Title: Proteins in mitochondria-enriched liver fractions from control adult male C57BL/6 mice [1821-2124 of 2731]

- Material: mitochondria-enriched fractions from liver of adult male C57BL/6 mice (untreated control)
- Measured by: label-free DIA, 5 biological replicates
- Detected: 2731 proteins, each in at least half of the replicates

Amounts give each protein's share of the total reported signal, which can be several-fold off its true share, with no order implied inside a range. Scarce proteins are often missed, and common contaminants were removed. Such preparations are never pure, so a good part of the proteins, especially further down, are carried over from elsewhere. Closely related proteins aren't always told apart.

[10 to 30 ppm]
- Abcf1
- Acbd3
- Adi1
- Agk
- Ago3/Ago2
- Ahsa1
- Akr1b1
- Aldh1l2
- Alg9
- Amy2a5
- Anxa11
- Anxa3
- Anxa4
- Aox1
- Ap1g1
- Apcs
- Apoc4
- Aqp11
- Arfgef2
- Armc10
- Arpc1a
- Aspg
- Atp6v0a1
- Atp6v0c
- Bak1
- Bcl2l1
- Bcs1l
- Bdh2
- Blvra
- C1s1
- C4bpa
- C9
- Ca2
- Camp
- Cars2
- Ccdc51
- Cd47
- Celf1
- Cideb
- Cisd3
- Clcn7
- Cln5
- Clpb
- Clptm1l
- Clta
- Cnbp
- Cnot1
- Coa3
- Col12a1
- Col18a1
- Coq7
- Coro1b
- Coro1c
- Cotl1
- Cpb2
- Ctnnb1
- Ctnnd1
- Cyp26a1
- Cyp2u1
- Dcaf8
- Ddi2
- Ddx3y
- Degs1
- Dhrs13
- Dhrsx
- Dhx36
- Dmac1
- Dnajb4
- Dnajc10
- Dpp3
- Dpysl2
- Dstn
- Dusp23
- Dync1li1
- Dynll2
- Ecsit
- Edem3
- Eefsec
- Eif1
- Eif1a
- Eif2s3x
- Eif3g
- Eif3j1/Eif3j2
- Eif4a3
- Eif4h
- Elob
- Enpp4
- Epdr1
- Eps8l2
- Ergic2
- Ergic3
- Esrp2
- Ewsr1
- F10
- Fabp4
- Faf2
- Fam210b
- Flad1
- Flnb
- Fmo2
- Gadd45gip1
- Galc
- Gas2
- Gatm
- Gch1
- Gck
- Gdi1
- Gfer
- Ggh
- Glrx3
- Gnb1
- Gnpnat1
- Gosr2
- Gpaa1
- Gpat4
- Gpr89
- Grb14
- Gstm7
- Hars1
- Hars2
- Hnrnpa3
- Hnrnpm
- Hnrnpul1
- Hpn
- Hprt1
- Hsph1
- Hykk
- Iars1
- Iba57
- Icam1
- Ifi30
- Ifitm3
- Ighg1
- Ighv1-62-3/Ighv1-72
- Igkv5-48
- Isca2
- Kars1
- Kdelr1
- Kdsr
- Kpnb1
- Larp4b
- Lars2
- Lcat
- Lemd2
- Letmd1
- Lgals8
- Lhpp
- Lsg1
- Lum
- Lyn
- Lypla2
- M6pr
- Mapk1
- Mars1
- Masp2
- Mat2a
- Mcee
- Mcts1
- Mcu
- Memo1
- Metap1
- Mfn1
- Minpp1
- Mrpl1
- Mrpl10
- Mrpl11
- Mrpl13
- Mrpl18
- Mrpl19
- Mrpl2
- Mrpl21
- Mrpl22
- Mrpl23
- Mrpl28
- Mrpl43
- Mrpl49
- Mrpl50
- Mrpl53
- Mrps14
- Mrps15
- Mrps2
- Mrps22
- Mrps35
- Msrb2
- Naa50
- Ndufab1
- Ndufaf3
- Ndufaf4
- Ndufb1
- Nfic/Nfia
- Nln
- Nlrx1
- Nt5c3a
- Nudt8
- Oasl1
- Oplah
- Os9
- Oxa1l
- Ig kappa chain V-V region HP 91A3 (P01648)
- Pacsin2
- Pafah1b2
- Pam16
- Pctp
- Pdlim5
- Pelo
- Pex12
- Pfkl
- Pigs
- Pla2g12b
- Ppm1k
- Ppox
- Ppp1cb
- Prg2
- Prkag1
- Prkra
- Prps1
- Prrc1
- Psmb5
- Psmb8
- Psmc3
- Psmc5
- Psmd6
- Psmd7
- Ptgr2
- Uncharacterized protein C2orf72 homolog (Q9CYS6)
- Qars1
- Rab24
- Rab4a
- Rap2c
- Retreg2
- Rexo2
- Rft1
- Rnf213
- Rras2
- Rsu1
- Rufy3
- Scamp3
- Sco2
- Sdf2
- Sdr39u1
- Septin10
- Sirt3
- Slc16a10
- Slc25a25
- Slc25a44
- Slc39a11
- Slirp
- Slmap
- Smap2
- Snap23
- Snap47
- Snapin
- Sntb1
- Snx2
- Snx5
- Snx9
- Spg7
- Sqstm1
- Sri
- Srm
- Srp9
- Ssbp1
- Stard5
- Stx17
- Stx8
- Tagln2
- Tefm
- Tex2
- Tfr2
- Them4
- Tlcd1
- Tlcd2
- Tmed1
- Tmem147
- Tmem43
- Tmem53
- Tmem86b
- Tmlhe
- Tomm22
- Tor1b
- Tpd52l2
- Tpm3
- Trabd
- Trim25
- Tsn
- Ttc39b
- Twf1
- Txndc17
- Txnl1
- Txnrd3
- Tyw1
- Upb1
- Uso1
- Usp5
- Vamp3/Vamp2
- Vamp7
- Vars2
- Vps26a
- Vps29
- Xpnpep3
- Yars1
- Yars2
- Yif1b
- Ywhah